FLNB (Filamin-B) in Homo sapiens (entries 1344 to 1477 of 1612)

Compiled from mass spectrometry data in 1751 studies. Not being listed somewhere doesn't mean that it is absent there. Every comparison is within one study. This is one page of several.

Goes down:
- ulcerative colitis affected area vs control, in ascending colon biopsies from pediatric patients: 1.7× (n=30)
- SARS-CoV-2 infection vs mock, in primary human brain astrocytes cultured from healthy cortical tissue: 1.5× (n=3)
- HIV-1 and SARS-CoV-2 co-infection vs mock, in primary human brain astrocytes cultured from healthy cortical tissue: 1.6× (n=3)
- EBV infection (2 days) vs uninfected, in primary B cells isolated from human peripheral blood and cultured: 1.4× (n=3)
- EBV infection (4 days) vs uninfected, in primary B cells isolated from human peripheral blood and cultured: 1.4× (n=3)
- EBV infection (7 days) vs uninfected, in primary B cells isolated from human peripheral blood and cultured: 1.4× (n=3)
- COVID-19 patients vs healthy controls, in high-abundance-protein-depleted serum from adult humans: 1.4× (n=7)
- adipogenic differentiation (14 days) vs undifferentiated, in human bone marrow-derived mesenchymal stromal cells expanded in culture: 2.2× (n=5)
- BT-549 triple-negative breast cancer cells vs non-tumorigenic MCF-10A cells, in human BT-549 breast cancer cells vs human MCF-10A breast epithelial cells: 2.6× (n=9)
- day 25 vs day 0 of differentiation, in human cerebral organoids derived from stem cells: 1.6× (n=4)
- day 43 vs day 0 of differentiation, in human cerebral organoids derived from stem cells: 1.9× (n=4)
- day 70 vs day 0 of differentiation, in human cerebral organoids derived from stem cells: 2.2× (n=4)
- day 120 vs day 0 of differentiation, in human cerebral organoids derived from stem cells: 2.2× (n=4)
- 48 h after BCR stimulation vs before stimulation, in primary chronic lymphocytic leukemia B cells from peripheral blood of patients, cultured ex vivo: 17× (n=6)
- 96 h after BCR stimulation vs before stimulation, in primary chronic lymphocytic leukemia B cells from peripheral blood of patients, cultured ex vivo: 13× (n=6)
- colon tumour vs non-tumour mucosa, in extracellular vesicles isolated from the interstitium of human colon tissue: 2.7× (n=10)
- inflamed Crohn's disease vs non-IBD control, in colon mucosa from surgical resections of humans: 1.9× (n=8)
- wild-type anastellin (30 µM, 24 h) vs untreated, in conditioned basal media from primary human coronary artery smooth muscle cells: 3.1× (n=3)
- neurons vs neural progenitor cells, in cortical neurons differentiated from human induced pluripotent stem cells vs neural progenitor cells differentiated from human induced pluripotent stem cells: 9.4× (n=6)
- cortical organoids (IDMA medium) vs undifferentiated iPSCs, in 10-week cortical organoids differentiated from human induced pluripotent stem cells vs human induced pluripotent stem cells (UCLiOO017-A-1 line): 230× (n=3)
- cortical organoids (BrainPhys medium) vs undifferentiated iPSCs, in 10-week cortical organoids differentiated from human induced pluripotent stem cells vs human induced pluripotent stem cells (UCLiOO017-A-1 line): 290× (n=3)
- 14 days of differentiation (PBS) vs undifferentiated, in human neural stem cells differentiated in culture for 14 days vs human neural stem cells in culture: 2.7× (n=3)
- rosiglitazone vs solvent control, in adipocytes differentiated in culture from stromal vascular fraction cells of human subcutaneous adipose tissue: 2.6× (n=7)
- late basophilic stage vs proerythroblast/early basophilic stage, in FACS-sorted erythroid cells from in vitro differentiation of human CD34+ hematopoietic stem and progenitor cells: 1.5× (n=4)
- polychromatophilic stage vs late basophilic stage, in FACS-sorted erythroid cells from in vitro differentiation of human CD34+ hematopoietic stem and progenitor cells: 1.7× (n=4)
- invasive carcinoma vs FOXJ1-negative epithelium, in laser-microdissected epithelial cells from human fallopian tube lesions and high-grade serous carcinoma: 1.5× (n=6)
- CSC-enriched spheroids in serum-free 3D culture vs adherent parental cells in serum-containing medium, in human HCT116 colorectal cancer cells: 1.7× (n=3)
- cysteine-free medium vs complete medium (24 h), in human HEK293T cells: 1.7× (n=4)
- HNF4A DNA-binding domain deletion vs wild type, at day 16, in immature hepatocytes (day 16 of differentiation) derived from human embryonic stem cells: 1.9× (n=4)
- Ngn2-induced neurons (18 days) vs hiPSCs, in human hiPSC-derived Ngn2-induced neurons vs human hiPSCs: 5.2× (n=2)
- day 8 vs day 0 of neuronal differentiation, in H9 human embryonic stem cells differentiating into induced neurons by NGN2 induction: 1.4× (n=2)
- day 10 vs day 0 of neuronal differentiation, in H9 human embryonic stem cells differentiating into induced neurons by NGN2 induction: 1.8× (n=2)
- day 12 vs day 0 of neuronal differentiation, in H9 human embryonic stem cells differentiating into induced neurons by NGN2 induction: 2.4× (n=2)
- 9 days of differentiation vs undifferentiated iPSCs, in human iPSC-derived NGN2-induced glial-free excitatory neurons (igNeurons) differentiated from iPSCs: 5.3× (n=3)
- day 7 of neuronal induction vs undifferentiated iPSCs, in human iPSC-derived cells carrying doxycycline-inducible NGN2, cultured feeder-free: 3.7× (n=3)
- day 14 of neuronal induction vs undifferentiated iPSCs, in human iPSC-derived cells carrying doxycycline-inducible NGN2, cultured feeder-free: 6× (n=3)
- iPSC 201B7 vs parental dermal fibroblasts, in human induced pluripotent stem cells 201B7 vs human dermal fibroblasts HDF1388 in culture: 1.7× (n=3)
- Crohn's disease vs healthy control, in intestinal biopsies (ileum or colon) from newly diagnosed, treatment-naive patients and healthy controls: 1.5× (n=67)
- MYC-CCNT1 modRNA vs mock transfection, 48 h, in human pluripotent stem cell-derived 2D cardiomyocytes: 1.8×
- 1000 nM PTN vs untreated, in human iPSC-derived microglia-like cells: 1.6× (n=4)
- day 14 of neuronal differentiation vs undifferentiated iPSCs, in human KOLF2.1J iPSCs differentiated into neurons in culture: 2.2× (n=5)
- day 21 of neuronal differentiation vs undifferentiated iPSCs, in human KOLF2.1J iPSCs differentiated into neurons in culture: 3.8× (n=5)
- day 28 of neuronal differentiation vs undifferentiated iPSCs, in human KOLF2.1J iPSCs differentiated into neurons in culture: 5.2× (n=5)
- day 3 vs day 0 of doxycycline-induced NGN3 differentiation, in human NGN3-inducible iPSC-derived neurons (NGN3m line) differentiated in culture: 5.5× (n=3)
- day 5 vs day 0 of doxycycline-induced NGN3 differentiation, in human NGN3-inducible iPSC-derived neurons (NGN3m line) differentiated in culture: 4× (n=3)
- ATP6V1E1 knockdown vs non-targeting control, in lysosomes isolated by Lyso-IP from human K562 CRISPRi cells (total lysosomal extract): 2.5× (n=3)
- imatinib-resistant ImR vs parental K562, both drug-free, in human K562 chronic myeloid leukemia cells and their imatinib-resistant derivative ImR: 1.5× (n=4)
- differentiation day 2 (48 h) vs proliferating myoblasts (day -1), in immortalized human KM155C25 skeletal muscle satellite cells: 1.5× (n=3)
- differentiation day 3 (72 h) vs proliferating myoblasts (day -1), in immortalized human KM155C25 skeletal muscle satellite cells: 2.2× (n=3)
- differentiation day 4 (96 h) vs proliferating myoblasts (day -1), in immortalized human KM155C25 skeletal muscle satellite cells: 2.7× (n=3)
- aortic valve stenosis vs mitral valve regurgitation, in left ventricular myocardial tissue of human adults: 1.5× (n=17)
- severe alcohol-related hepatitis vs healthy liver, in RIPA-insoluble protein fraction of human liver tissue: 1.7× (n=11)
- fibrotic uninvolved airways vs non-fibrotic control airways, in airway cells laser-microdissected from human lung tissue sections: 1.6× (n=6)
- fibrotic honeycomb airways vs non-fibrotic control airways, in airway cells laser-microdissected from human lung tissue sections: 2.1× (n=6)
- squamous cell carcinoma vs adenocarcinoma, in early-stage non-small cell lung cancer tumours: 2.2× (n=32)
- large cell carcinoma vs adenocarcinoma, in early-stage non-small cell lung cancer tumours: 1.7× (n=22)
- large cell neuroendocrine carcinoma vs adenocarcinoma, in early-stage non-small cell lung cancer tumours: 1.7× (n=10)
- long-term estrogen-deprived (LTED) vs parental, both serum-starved and unstimulated, in human MCF7 breast cancer cells: 1.5× (n=3)
- tamoxifen-resistant (TAMR) vs parental, both serum-starved and unstimulated, in human MCF7 breast cancer cells: 2.5× (n=3)
- tamoxifen-resistant (TAMR) cells with 4-hydroxytamoxifen vs parental cells in normal medium, in human MCF7 breast cancer cells: 2.6× (n=3)
- CD44 siRNA knockdown vs control, in human MDA-MB-231 breast cancer cells: 1.5× (n=3)
- BMH-21 (18 h) vs untreated, in human MDA-MB-231 breast cancer cells: 1.6× (n=5)
- formalin-fixed paraffin-embedded vs fresh frozen preservation, in WHO grade I meningioma tumour tissue from patients: 1.8× (n=8)
- PMA (96 h) vs untreated, in human MO3.13 oligodendroglial cell line: 2× (n=3)
- PMA vs untreated, in human MO3.13 oligodendroglial cell line: 4× (n=3)
- differentiation time point 10 vs time point 1, in human iPSC-derived patterned motor neurons: 1.8× (n=2)
- CAF-induced MDSC vs immature dendritic cells, in monocyte-derived myeloid cells from healthy human blood donors: 1.7× (n=3)
- IGF1 supplementation vs none, day 5 of differentiation, in primary human myotubes differentiated in culture from skeletal muscle myoblasts in serum-free medium: 1.6× (n=4)
- IGF1 supplementation vs none, day 8 of differentiation, in primary human myotubes differentiated in culture from skeletal muscle myoblasts in serum-free medium: 1.5× (n=4)
- day 10 vs day 1 of differentiation, without IGF1, in primary human myotubes differentiated in culture from skeletal muscle myoblasts in serum-free medium: 2.2× (n=4)
- day 10 vs day 1 of differentiation, with IGF1, in primary human myotubes differentiated in culture from skeletal muscle myoblasts in serum-free medium: 3.1× (n=4)
- neural progenitor cells vs pluripotent stem cells, in neural progenitor cells differentiated from human induced pluripotent stem cells vs human induced pluripotent stem cells: 5.5× (n=6)
- day 21 neural stem cells vs day 0 iPSCs, in 3D neural stem cell spheroids derived from human SBAD2 iPSCs by neural induction vs human SBAD2 induced pluripotent stem cells: 2.5× (n=5)
- late-stage vs early-stage model, in bioprinted 3D vascularized placenta barrier tissue models made from primary human trophoblasts and stroma cells: 1.6× (n=3)
- signet ring carcinoma cells vs non-cancerous epithelial cells, in laser-microdissected cells from formalin-fixed prostate tissue of a patient with signet ring cell carcinoma: 2.8× (n=3)
- day 18 vs day 0 of neuronal induction, 2D culture, in human ReNcell neural stem cells differentiated into neurons: 1.8× (n=2)
- day 8 vs day 0 of neuronal induction, 3D culture, in human ReNcell neural stem cells differentiated into neurons: 1.4× (n=2)
- day 18 vs day 0 of neuronal induction, 3D culture, in human ReNcell neural stem cells differentiated into neurons: 2.2× (n=2)
- vemurafenib-resistant vs vemurafenib-sensitive parental cells, in human RKO colon carcinoma cells: 1.8× (n=7)
- differentiated vs undifferentiated, wild type, in human SH-SY5Y neuroblastoma cells: 1.8× (n=3)
- 3% FBS vs 10% FBS, both with retinoic acid for 6 days, in human SH-SY5Y neuroblastoma cells: 1.8× (n=3)
- periprosthetic joint infection vs non-infectious arthroplasty failure, in sonicate fluid from arthroplasty components removed at revision surgery from people: 6.2× (n=24)
- chronic vs acute stimulation at day 6, in in vitro stimulated primary human T cells: 1.8× (n=3)
- chronic vs acute stimulation at day 8, in in vitro stimulated primary human T cells: 3.1× (n=3)
- day 90 vs day 60, in intact dorsal forebrain-enriched telencephalic organoids grown from human H9 embryonic stem cells: 1.3× (n=3)
- LPS (100 ng/ml, 24 h) vs untreated, in human THP-1 monocytic cells: 1.5× (n=3)
- DON plus prostratin vs untreated, in human U1 promonocytic cells latently infected with HIV-1: 1.4× (n=3)
- 10 µM L41 (72 h) vs untreated, in human U251 glioblastoma cells: 1.6× (n=3)
- CKD stage 5 vs healthy controls, in urine of adult people: 3× (n=6)
- TA shRNA knockdown vs wild type (10 days), in human WaGa Merkel cell carcinoma cells: 1.7× (n=3)
- etoposide-resistant WERI-ETOR vs parental WERI-RB1, in human WERI-RB1 retinoblastoma cells: 2× (n=5)
- GRASP55 knockout vs wild type, in secreted proteins in culture medium of human WI-26 fibroblasts: 1.6× (n=4)

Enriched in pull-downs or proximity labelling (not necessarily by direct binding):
- TMEM192-HA Lyso-IP of wild type cells vs cells without HA tag, in anti-HA Lyso-IP from human ARPE19 cells: 3.1× (n=4)
- APEX-KCNK3 pull-down vs YFP or empty-vector control, in streptavidin pull-downs of biotinylated proteins from human cells expressing APEX constructs: 13× (n=3)
- Sid bait pull-down vs resin without bait, untreated cells, in Sid-bait resin pull-downs from human cultured cells: 4.5× (n=3)
- 45S rRNA FISH+ labeling vs control, in streptavidin pull-downs of biotinylated proteins from fixed human cultured cells: 3.3× (n=3)
- IQGAP3 promoter region 1 DNA pull-down vs control pull-down, in biotinylated DNA pull-downs from nuclear extracts of human glioblastoma stem cells: 25× (n=2)
- IQGAP3 promoter region 2 DNA pull-down vs control pull-down, in biotinylated DNA pull-downs from nuclear extracts of human glioblastoma stem cells: 21× (n=2)
- anti-Protrudin immunoprecipitation vs no-antibody control, in immunoprecipitates from DSP-crosslinked human HCT116 cells: 3× (n=3)
- RPN11-biotin pull-down vs untagged wild-type control, not crosslinked, in streptavidin pull-downs from human HCT116 cells: 3.7× (n=2)
- PP1alpha pull-down vs GFP alone, in Strep-Tactin pull-downs from human HEK293 Flp-In T-REx cells stably expressing Strep-HA tagged bait proteins: 2.1× (n=3)
- RNPS1 RRM-TurboID vs NLS-TurboID control, in streptavidin pull-downs of biotinylated proteins from human HEK293 Flp-In T-REx cells expressing FLAG-TurboID constructs: quantified only in RNPS1 RRM (n=4)
- APEX2-CFTR WT pull-down vs non-transfected cells, in streptavidin pull-downs of biotinylated proteins from human HEK293 cells: 27× (n=3)
- 10 µM P2:9 probe vs DMSO without probe, in streptavidin pull-downs of probe-labeled proteins from HEK293 cell lysate: 2.2× (n=4, technical repeats)
- APEX-ABCC4 vs knockout cells without APEX construct, DMSO-treated, in streptavidin pull-downs of APEX-ABCC4 proximity labeling in ABCC4-knockout HEK293 cells: quantified only in ABCC4 DMSO (n=2)
- BmTyr with Cu labeling vs untransfected, in human HEK293T cells, nucleus proximity-labeling samples: 3.7× (n=3)
- BirA*-LSD1 pull-down vs BirA*-NLS, in streptavidin pull-downs from human HEK293T cells transiently expressing BirA* fusion proteins: 2.4× (n=3)
- HDAC1-BirA* pull-down vs BirA*-NLS, in streptavidin pull-downs from human HEK293T cells transiently expressing BirA* fusion proteins: 3× (n=3)
- BirA*-PHF21A pull-down vs BirA*-NLS, in streptavidin pull-downs from human HEK293T cells transiently expressing BirA* fusion proteins: 3.3× (n=3)
- APEX2-SEC12 vs APEX2 alone, in parental cells, in human 293T cells expressing APEX2 alone or APEX2-tagged ER exit site components: 11× (n=4)
- APEX2-SEC13 vs APEX2 alone, in parental cells, in human 293T cells expressing APEX2 alone or APEX2-tagged ER exit site components: 25× (n=4)
- APEX2-SEC23B vs APEX2 alone, in parental cells, in human 293T cells expressing APEX2 alone or APEX2-tagged ER exit site components: 13× (n=4)
- APEX2-SEC24A vs APEX2 alone, in parental cells, in human 293T cells expressing APEX2 alone or APEX2-tagged ER exit site components: 13× (n=4); this study has 8 more such comparisons
- FLAG-YARS1 pull-down vs FLAG tag alone, in anti-FLAG pull-downs from human HEK293T cells transfected with FLAG-tagged YARS1 vs anti-FLAG pull-downs from human HEK293T cells transfected with FLAG tag only: quantified only in FLAG-YARS1 (n=3)
- EGFR PRM peptide pull-down vs scrambled peptide pull-down, in biotinylated peptide pull-downs from human HEK293T cell lysate: 3.6× (n=3, technical repeats)
- induced MC089-FLAG pull-down vs empty vector pull-down, in anti-FLAG pull-downs from human HEK293T cells: 17× (n=4)
- FLAG-USP19 pull-down vs FLAG-MXRA8 pull-down, in anti-FLAG pull-downs from human HEK293T cells: 2.2× (n=4)
- HA-FBXO31(ΔF-box, D334N) pull-down vs no-bait control, untreated cells, in anti-HA pull-downs from FBXO31-knockout human HEK293T cells expressing HA-FBXO31(ΔF-box, D334N) vs FBXO31-knockout human HEK293T cells without HA-tagged bait, anti-HA pull-downs: quantified only in D334N IP (n=3)
- MCP-HSF1-VIRF2 pull-down vs unfused MCP pull-down, in anti-FLAG pull-downs from human HEK293T cells expressing dCas9 and a CXCR4-targeting gRNA: 6.4× (n=4)
- MCP-VIRF2-HSF1 pull-down vs unfused MCP pull-down, in anti-FLAG pull-downs from human HEK293T cells expressing dCas9 and a CXCR4-targeting gRNA: 6.7× (n=4)
- MCP-MLLx3-HSF1 pull-down vs unfused MCP pull-down, in anti-FLAG pull-downs from human HEK293T cells expressing dCas9 and a CXCR4-targeting gRNA: 5.5× (n=4)
- MCP-HSF1-BEL1 pull-down vs unfused MCP pull-down, in anti-FLAG pull-downs from human HEK293T cells expressing dCas9 and a CXCR4-targeting gRNA: 10× (n=4); this study has 4 more such comparisons
- p53 pull-down vs IgG control, in starvation medium, in anti-p53 (DO1) RIME pull-downs from nuclei of human HepG2 cells: 4.7× (n=3)
- ARHGAP45-OST pull-down vs untagged control pull-down, 5 min anti-CD3, in Strep-Tactin pull-downs from human Jurkat T cells: 4.9× (n=2)
- HA-PEAK3 pull-down vs empty vector pull-down, both with EGF for 5 min, in anti-HA pull-downs from human MCF-10A cells: 2.7× (n=3)
- ISG15 pull-down in wild-type vs ISG15 knockout cells, in anti-ISG15 immunoprecipitates from human MDA-MB-231 breast cancer cells: 14× (n=2)
- LOX-BioID pull-down vs control pull-down, in streptavidin pull-downs from human MDA-MB-468 cells: 6.2× (n=3)
- IFNAR2-TurboID vs Lyn11-GFP-TurboID, both with IFN-α2 for 20 min, in streptavidin pull-downs of biotinylated proteins from human MRC-5/hTERT lung fibroblasts expressing TurboID fusions: 15× (n=3)
- MFN2 pull-down vs IgG control pull-down, in wild-type cells, in anti-MFN2 immunoprecipitations from human MShef11 embryonic stem cells vs anti-IgG control immunoprecipitations from human MShef11 embryonic stem cells: 3.8× (n=3)
- FGFR2 PRM peptide pull-down vs scrambled peptide pull-down, in biotinylated peptide pull-downs from human OE19 cell lysate: 3.5× (n=3, technical repeats)
- APEX2-CCNF biotinylation with biotin-phenol vs without biotin-phenol, in streptavidin pull-downs from human SH-SY5Y cells stably expressing myc-APEX2-CCNF: 11× (n=3)
- TRF2 ChIP vs IgG ChIP, in anti-telomere-factor ChIP pull-downs of crosslinked chromatin from human U2OS cells: 3× (n=4)
- APEX2 biotinylation with H2O2 vs no H2O2 control, both DMSO, in APEX2-FLAG-LC3B proximity-labeling pull-downs of autophagosome-enriched fractions from human U2OS cells: 3.7× (n=4)

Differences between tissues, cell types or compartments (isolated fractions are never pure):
- embryonal carcinoma cells vs foreskin fibroblasts, in Homo sapiens: 8.9× higher (n=3)